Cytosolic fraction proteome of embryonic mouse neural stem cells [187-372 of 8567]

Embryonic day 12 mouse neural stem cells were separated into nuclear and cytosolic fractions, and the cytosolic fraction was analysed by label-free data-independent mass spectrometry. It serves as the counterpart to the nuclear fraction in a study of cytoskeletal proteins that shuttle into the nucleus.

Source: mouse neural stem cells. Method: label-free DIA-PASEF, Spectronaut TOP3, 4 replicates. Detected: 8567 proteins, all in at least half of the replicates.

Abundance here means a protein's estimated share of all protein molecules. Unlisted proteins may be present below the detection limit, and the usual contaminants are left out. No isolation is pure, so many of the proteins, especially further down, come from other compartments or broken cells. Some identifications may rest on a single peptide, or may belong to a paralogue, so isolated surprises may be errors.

| Rank | Symbol | Protein name | Abundance (ppm) |
| --- | --- | --- | --- |
| 187 | Eif5a | Eukaryotic translation initiation factor 5A-1 | 1000 |
| 188 | Flna | Filamin-A | 1000 |
| 189 | Arpc4 | Actin-related protein 2/3 complex subunit 4 | 1000 |
| 190 | Rpl26 | Large ribosomal subunit protein uL24 | 1000 |
| 191 | Hsph1 | Heat shock protein 105 kDa | 1000 |
| 192 | Eif2s2 | Eukaryotic translation initiation factor 2 subunit 2 | 1000 |
| 193 | Psma7 | Proteasome subunit alpha type-7 | 1000 |
| 194 | Acly | ATP-citrate synthase | 1000 |
| 195 | Slc25a5 | ADP/ATP translocase 2 | 1000 |
| 196 | Srsf6 | Serine/arginine-rich splicing factor 6 | 1000 |
| 197 | Pdia3 | Protein disulfide-isomerase A3 | 1000 |
| 198 | Nme1 | Nucleoside diphosphate kinase A | 1000 |
| 199 | Des | Desmin | 990 |
| 200 | Mdh2 | Malate dehydrogenase, mitochondrial | 990 |
| 201 | Nme2 | Nucleoside diphosphate kinase B | 990 |
| 202 | Prdx6 | Peroxiredoxin-6 | 990 |
| 203 | Rplp2 | Large ribosomal subunit protein P2 | 990 |
| 204 | Arhgdia | Rho GDP-dissociation inhibitor 1 | 980 |
| 205 | Rttn | Rotatin | 980 |
| 206 | Hspd1 | 60 kDa heat shock protein, mitochondrial | 980 |
| 207 | Txnrd1 | Thioredoxin reductase 1, cytoplasmic | 980 |
| 208 | Syncrip | Heterogeneous nuclear ribonucleoprotein Q | 970 |
| 209 | Rpl32 | Large ribosomal subunit protein eL32 | 970 |
| 210 | Mdk | Midkine | 960 |
| 211 | Adh5 | Alcohol dehydrogenase class-3 | 960 |
| 212 | Pfn1 | Profilin-1 | 950 |
| 213 | Ipo7 | Importin-7 | 950 |
| 214 | Eif3c | Eukaryotic translation initiation factor 3 subunit C | 950 |
| 215 | G3bp1 | Ras GTPase-activating protein-binding protein 1 | 930 |
| 216 | Vars1 | Valine--tRNA ligase | 930 |
| 217 | Ruvbl2 | RuvB-like 2 | 930 |
| 218 | Tpm4 | Tropomyosin alpha-4 chain | 920 |
| 219 | Rps24 | Small ribosomal subunit protein eS24 | 920 |
| 220 | Cct5 | T-complex protein 1 subunit epsilon | 920 |
| 221 | Fubp1 | Far upstream element-binding protein 1 | 920 |
| 222 | Rps12 | Small ribosomal subunit protein eS12 | 920 |
| 223 | Stmn1 | Stathmin | 920 |
| 224 | Hspa4 | Heat shock 70 kDa protein 4 | 920 |
| 225 | Myh10 | Myosin-10 | 910 |
| 226 | Srsf3 | Serine/arginine-rich splicing factor 3 | 910 |
| 227 | Rpl8 | Large ribosomal subunit protein uL2 | 900 |
| 228 | Gmps | GMP synthase [glutamine-hydrolyzing] | 890 |
| 229 | Ybx1 | Y-box-binding protein 1 | 890 |
| 230 | Blmh | Bleomycin hydrolase | 890 |
| 231 | Mapre1 | Microtubule-associated protein RP/EB family member 1 | 890 |
| 232 | Cdk1 | Cyclin-dependent kinase 1 | 880 |
| 233 | Kars1 | Lysine--tRNA ligase | 880 |
| 234 | Cacybp | Calcyclin-binding protein | 880 |
| 235 | Pbp2 | Phosphatidylethanolamine-binding protein 2 | 880 |
| 236 | Tuba8 | Tubulin alpha-8 chain | 880 |
| 237 | Gart | Trifunctional purine biosynthetic protein adenosine-3 | 880 |
| 238 | Pgls | 6-phosphogluconolactonase | 880 |
| 239 | Prdx1 | Peroxiredoxin-1 | 870 |
| 240 | Rpl30 | Large ribosomal subunit protein eL30 | 870 |
| 241 | Rpl19 | Large ribosomal subunit protein eL19 | 870 |
| 242 | Glrx3 | Glutaredoxin-3 | 870 |
| 243 | Mapk1 | Mitogen-activated protein kinase 1 | 860 |
| 244 | Hnrnph1 | Heterogeneous nuclear ribonucleoprotein H | 860 |
| 245 | Psmd7 | 26S proteasome non-ATPase regulatory subunit 7 | 860 |
| 246 | Sae1 | SUMO-activating enzyme subunit 1 | 860 |
| 247 | Uchl1 | Ubiquitin carboxyl-terminal hydrolase isozyme L1 | 860 |
| 248 | Gpi | Glucose-6-phosphate isomerase | 850 |
| 249 | Hnrnpab | Heterogeneous nuclear ribonucleoprotein A/B | 840 |
| 250 | Dpysl5 | Dihydropyrimidinase-related protein 5 | 840 |
| 251 | Apex1 | DNA repair nuclease/redox regulator APEX1 | 840 |
| 252 | Cltc | Clathrin heavy chain 1 | 840 |
| 253 | Hmgcs1 | Hydroxymethylglutaryl-CoA synthase, cytoplasmic | 830 |
| 254 | Dpysl3 | Dihydropyrimidinase-related protein 3 | 830 |
| 255 | Ppp2r1a | Serine/threonine-protein phosphatase 2A 65 kDa regulatory subunit A alpha isoform | 830 |
| 256 | Sub1 | Activated RNA polymerase II transcriptional coactivator p15 | 830 |
| 257 | Cse1l | Exportin-2 | 830 |
| 258 | Eif3g | Eukaryotic translation initiation factor 3 subunit G | 820 |
| 259 | Rpl38 | Large ribosomal subunit protein eL38 | 820 |
| 260 | Ddx1 | ATP-dependent RNA helicase DDX1 | 810 |
| 261 | Mcm5 | DNA replication licensing factor MCM5 | 810 |
| 262 | Eif4h | Eukaryotic translation initiation factor 4H | 810 |
| 263 | Ddb1 | DNA damage-binding protein 1 | 800 |
| 264 | Hint1 | Adenosine 5'-monophosphoramidase HINT1 | 800 |
| 265 | Prmt5 | Protein arginine N-methyltransferase 5 | 790 |
| 266 | Atic | Bifunctional purine biosynthesis protein ATIC | 790 |
| 267 | Park7 | Parkinson disease protein 7 homolog | 780 |
| 268 | Sgta | Small glutamine-rich tetratricopeptide repeat-containing protein alpha | 780 |
| 269 | Srsf5 | Serine/arginine-rich splicing factor 5 | 780 |
| 270 | Rps26 | Small ribosomal subunit protein eS26 | 780 |
| 271 | Basp1 | Brain acid soluble protein 1 | 780 |
| 272 | Myl12b | Myosin regulatory light chain 12B | 780 |
| 273 | Mcm7 | DNA replication licensing factor MCM7 | 770 |
| 274 | Acat2 | Acetyl-CoA acetyltransferase, cytosolic | 770 |
| 275 | Ruvbl1 | RuvB-like 1 | 760 |
| 276 | Eef1b | Elongation factor 1-beta | 760 |
| 277 | Psmb5 | Proteasome subunit beta type-5 | 760 |
| 278 | Adrm1 | Proteasomal ubiquitin receptor ADRM1 | 760 |
| 279 | Glo1 | Lactoylglutathione lyase | 760 |
| 280 | H1-4 | Histone H1.4 | 750 |
| 281 | Hspa1l | Heat shock 70 kDa protein 1-like | 750 |
| 282 | Pgd | 6-phosphogluconate dehydrogenase, decarboxylating | 750 |
| 283 | Psph | Phosphoserine phosphatase | 750 |
| 284 | Psmd3 | 26S proteasome non-ATPase regulatory subunit 3 | 750 |
| 285 | Fabp5 | Fatty acid-binding protein 5 | 750 |
| 286 | Tubb3 | Tubulin beta-3 chain | 750 |
| 287 | Psma5 | Proteasome subunit alpha type-5 | 750 |
| 288 | Psma3 | Proteasome subunit alpha type-3 | 740 |
| 289 | Hnrnpa0 | Heterogeneous nuclear ribonucleoprotein A0 | 740 |
| 290 | Cct7 | T-complex protein 1 subunit eta | 730 |
| 291 | Psmc5 | 26S proteasome regulatory subunit 8 | 730 |
| 292 | Mat2a | S-adenosylmethionine synthase isoform type-2 | 730 |
| 293 | Rangap1 | Ran GTPase-activating protein 1 | 730 |
| 294 | H4c1 | Histone H4 | 720 |
| 295 | Rps28 | Small ribosomal subunit protein eS28 | 720 |
| 296 | Ptms | Parathymosin | 720 |
| 297 | Got2 | Aspartate aminotransferase, mitochondrial | 720 |
| 298 | Ola1 | Obg-like ATPase 1 | 710 |
| 299 | Galk1 | Galactokinase | 710 |
| 300 | Nap1l4 | Nucleosome assembly protein 1-like 4 | 710 |
| 301 | Cnn3 | Calponin-3 | 700 |
| 302 | Dhx15 | ATP-dependent RNA helicase DHX15 | 700 |
| 303 | Psma2 | Proteasome subunit alpha type-2 | 700 |
| 304 | Skp1 | S-phase kinase-associated protein 1 | 690 |
| 305 | Mthfd1 | C-1-tetrahydrofolate synthase, cytoplasmic | 690 |
| 306 | Eif4b | Eukaryotic translation initiation factor 4B | 690 |
| 307 | Rps15 | Small ribosomal subunit protein uS19 | 690 |
| 308 | Crmp1 | Dihydropyrimidinase-related protein 1 | 690 |
| 309 | Psmd2 | 26S proteasome non-ATPase regulatory subunit 2 | 690 |
| 310 | Idh1 | Isocitrate dehydrogenase [NADP] cytoplasmic | 690 |
| 311 | Eif3l | Eukaryotic translation initiation factor 3 subunit L | 690 |
| 312 | Psmc6 | 26S proteasome regulatory subunit 10B | 690 |
| 313 | Psma4 | Proteasome subunit alpha type-4 | 680 |
| 314 | Eif3a | Eukaryotic translation initiation factor 3 subunit A | 670 |
| 315 | Bzw1 | eIF5-mimic protein 2 | 670 |
| 316 | Rab27a | Ras-related protein Rab-27A | 670 |
| 317 | Hspe1 | 10 kDa heat shock protein, mitochondrial | 660 |
| 318 | Psmd1 | 26S proteasome non-ATPase regulatory subunit 1 | 660 |
| 319 | Rpl27 | Large ribosomal subunit protein eL27 | 660 |
| 320 | Khsrp | Far upstream element-binding protein 2 | 660 |
| 321 | Dpp3 | Dipeptidyl peptidase 3 | 650 |
| 322 | Srm | Spermidine synthase | 650 |
| 323 | Tmprss13 | Transmembrane protease serine 13 | 650 |
| 324 | Psmc3 | 26S proteasome regulatory subunit 6A | 650 |
| 325 | Sars1 | Serine--tRNA ligase, cytoplasmic | 650 |
| 326 | Ube2k | Ubiquitin-conjugating enzyme E2 K | 650 |
| 327 | Iars1 | Isoleucine--tRNA ligase, cytoplasmic | 650 |
| 328 | Cs | Citrate synthase, mitochondrial | 640 |
| 329 | Snrnp70 | U1 small nuclear ribonucleoprotein 70 kDa | 640 |
| 330 | Supt16h | FACT complex subunit SPT16 | 640 |
| 331 | Eif3f | Eukaryotic translation initiation factor 3 subunit F | 640 |
| 332 | Gars1 | Glycine--tRNA ligase | 640 |
| 333 | Ssrp1 | FACT complex subunit SSRP1 | 630 |
| 334 | Snrpa | U1 small nuclear ribonucleoprotein A | 630 |
| 335 | Rars1 | Arginine--tRNA ligase, cytoplasmic | 630 |
| 336 | Psmc2 | 26S proteasome regulatory subunit 7 | 630 |
| 337 | Uba2 | SUMO-activating enzyme subunit 2 | 630 |
| 338 | Hdgf | Hepatoma-derived growth factor | 630 |
| 339 | Ppp2ca | Serine/threonine-protein phosphatase 2A catalytic subunit alpha isoform | 630 |
| 340 | Mcm4 | DNA replication licensing factor MCM4 | 630 |
| 341 | Eif3e | Eukaryotic translation initiation factor 3 subunit E | 630 |
| 342 | Shmt1 | Serine hydroxymethyltransferase, cytosolic | 620 |
| 343 | Dnaja1 | DnaJ homolog subfamily A member 1 | 620 |
| 344 | Dnaja2 | DnaJ homolog subfamily A member 2 | 610 |
| 345 | Clic4 | Chloride intracellular channel protein 4 | 610 |
| 346 | Hnrnpc | Heterogeneous nuclear ribonucleoproteins C1/C2 | 610 |
| 347 | Rpl39 | Large ribosomal subunit protein eL39 | 610 |
| 348 | Dync1h1 | Cytoplasmic dynein 1 heavy chain 1 | 610 |
| 349 | Actr2 | Actin-related protein 2 | 610 |
| 350 | Eif3d | Eukaryotic translation initiation factor 3 subunit D | 600 |
| 351 | Gpr89 | Golgi pH regulator | 600 |
| 352 | Eral1 | GTPase Era, mitochondrial | 600 |
| 353 | Ddx17 | Probable ATP-dependent RNA helicase DDX17 | 600 |
| 354 | Scrn1 | Secernin-1 | 600 |
| 355 | H1-2 | Histone H1.2 | 600 |
| 356 | Tardbp | TAR DNA-binding protein 43 | 590 |
| 357 | Ide | Insulin-degrading enzyme | 590 |
| 358 | Esd | S-formylglutathione hydrolase | 590 |
| 359 | RTRAF | RNA transcription, translation and transport factor protein | 590 |
| 360 | Tbcb | Tubulin-folding cofactor B | 590 |
| 361 | Impdh2 | Inosine-5'-monophosphate dehydrogenase 2 | 590 |
| 362 | Txnl1 | Thioredoxin-like protein 1 | 590 |
| 363 | Casp3 | Caspase-3 | 590 |
| 364 | Eif2a | Eukaryotic translation initiation factor 2A | 590 |
| 365 | Myg1 | MYG1 exonuclease | 590 |
| 366 | Msi1 | RNA-binding protein Musashi homolog 1 | 580 |
| 367 | Hsp90b1 | Endoplasmin | 580 |
| 368 | Ube2c | Ubiquitin-conjugating enzyme E2 C | 580 |
| 369 | Pfkl | ATP-dependent 6-phosphofructokinase, liver type | 580 |
| 370 | Ddx39b | Spliceosome RNA helicase Ddx39b | 580 |
| 371 | Eif2s1 | Eukaryotic translation initiation factor 2 subunit 1 | 570 |
| 372 | Rufy2 | RUN and FYVE domain-containing protein 2 | 570 |